== Cer 43:1 ==

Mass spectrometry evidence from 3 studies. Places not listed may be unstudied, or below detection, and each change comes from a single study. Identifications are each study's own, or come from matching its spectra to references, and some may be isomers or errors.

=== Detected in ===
- blood plasma (Homo sapiens) [1 study]
- lung airways (Mus musculus) [1 study]
- heart (Mus musculus) [1 study]